Title: Galactitol

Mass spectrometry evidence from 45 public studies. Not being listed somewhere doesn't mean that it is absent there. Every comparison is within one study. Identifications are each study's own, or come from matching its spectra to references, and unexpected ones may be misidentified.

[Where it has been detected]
* blood serum (Mus musculus) — 5 studies
* urine (Homo sapiens) — 2 studies
* feces (Homo sapiens) — 2 studies
* blood plasma (Mus musculus) — 2 studies
* shoot (Arabidopsis thaliana) — 1 study
* cultured cells (Bacillus subtilis) — 1 study
* cultured cells (Breviolum minutum) — 1 study
* L1 larva (Caenorhabditis elegans) — 1 study
* MDCK cells (Canis lupus familiaris) — 1 study
* edible part (Cicer arietinum) — 1 study
* brain (Danio rerio) — 1 study
* eye (Danio rerio) — 1 study
* fin (Danio rerio) — 1 study
* heart (Danio rerio) — 1 study
* intestine (Danio rerio) — 1 study
* liver (Danio rerio) — 1 study
* muscle (Danio rerio) — 1 study
* blood serum (Danio rerio) — 1 study
* blood serum (Homo sapiens) — 1 study
* blood plasma (Homo sapiens) — 1 study
* brain organoids (Homo sapiens) — 1 study
* rectal tumor (Homo sapiens) — 1 study
* HEK293 cells (Homo sapiens) — 1 study
* HEK293T cells (Homo sapiens) — 1 study
* iPSC-derived forebrain neurons (Homo sapiens) — 1 study
* embryo (Hordeum vulgare) — 1 study
* liver (Macaca fascicularis) — 1 study
* blood serum (Macaca fascicularis) — 1 study
* hepatic portal vein serum (Macaca fascicularis) — 1 study
* brain (Mus musculus) — 1 study
* cecal contents (Mus musculus with Clostridium sporogenes) — 1 study
* feces (Mus musculus with Clostridium sporogenes) — 1 study
* urine (Mus musculus) — 1 study
* cerebrospinal fluid (Mus musculus) — 1 study
* spleen B cells (Mus musculus) — 1 study
* cecal contents (Mus musculus) — 1 study
* cecal contents (Mus musculus with Eggerthella lenta) — 1 study
* large intestine contents (Mus musculus) — 1 study
* large intestine contents (Mus musculus with Eggerthella lenta) — 1 study
* small intestine contents (Mus musculus) — 1 study
* small intestine contents (Mus musculus with Eggerthella lenta) — 1 study
* colon contents (Mus musculus) — 1 study
* colon mucosa (Mus musculus) — 1 study
* extraocular muscle (Mus musculus) — 1 study
* quadriceps muscle (Mus musculus) — 1 study
* kidney (Mus musculus) — 1 study
* lung tumor-derived cell lines (Mus musculus) — 1 study
* gastrocnemius muscle (Mus musculus) — 1 study
* HY15549 cells (Mus musculus) — 1 study
* leaf (Panicum maximum) — 1 study
* edible part (Phaseolus vulgaris) — 1 study
* hippocampus (Rattus norvegicus) — 1 study
* right ventricle (Rattus norvegicus) — 1 study
* cultured cells (Saccharomyces cerevisiae) — 1 study
* cultured cells (Staphylococcus aureus) — 1 study
* cultured cells (Symbiodinium microadriaticum) — 1 study
* cultured cells (Toxoplasma gondii) — 1 study
* leaf (Zea mays) — 1 study

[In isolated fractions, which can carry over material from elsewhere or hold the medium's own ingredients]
* egg, polar extract (Apis mellifera) — 1 study
* reactor water, culture medium (microbial community) — 1 study

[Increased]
* ad libitum vs isocaloric feeding, both non-cachectic C26 — serum of adult male CD2F1 mice bearing C26 colon carcinoma tumors — 1.8× (n=10)
* 24 h after C. difficile challenge vs before challenge — cecal content of cefoperazone-treated adult C57BL/6 mice — 2.9× (n=7)
* yqgC sodA mutant vs wild type, both with 0.15 mM MnCl2 — Bacillus subtilis yqgC sodA double mutant cells grown in LB vs Bacillus subtilis CU1065 cells grown in LB — 7× (n=3)
* 0.15 mM MnCl2 for 60 min vs untreated, yqgC sodA deletion — Bacillus subtilis CU1065 cells grown in LB — 9.1× (n=3)
* SNAT2 knockout (no doxycycline) vs SNAT2 re-expressed (doxycycline) — mouse HY15549 iSNAT2 KPC pancreatic cancer cells (endogenous Slc38a2 deleted, dox-inducible human SLC38A2) — 5.3× (n=5)
* severe hyperglycemia (streptozotocin diabetes, standard insulin) vs non-diabetic control — kidney cortex of male Sprague Dawley rats — 2.7× (n=12)

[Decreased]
* antimicrobials vs untreated control — brain of adult zebrafish — 1.8× (n=8)
* VISA mutant 2 vs parent strain MM66 — cells of Staphylococcus aureus hVISA strain MM66 — quantified only in MM66 parent (n=3)
* VISA mutant 3 vs parent strain MM66 — cells of Staphylococcus aureus hVISA strain MM66 — quantified only in MM66 parent (n=3)
* 0.15 mM MnCl2 vs untreated — Bacillus subtilis sodA mutant cells grown in LB — 1.9× (n=3)
* 0.15 mM MnCl2 vs untreated — Bacillus subtilis yqgC mutant cells grown in LB — 3.4× (n=3)
* 0.15 mM MnCl2 for 60 min vs untreated, sodA deletion — Bacillus subtilis CU1065 cells grown in LB — 3.3× (n=3)
* 0.15 mM MnCl2 for 60 min vs untreated, yqgC deletion — Bacillus subtilis CU1065 cells grown in LB — 2.9× (n=3)
* antimicrobials vs untreated control — eye of adult zebrafish — 2.5× (n=8)
* moderate hyperglycemia (intensive insulin) vs severe hyperglycemia (standard insulin) in streptozotocin diabetes — kidney cortex of male Sprague Dawley rats — 1.8× (n=12)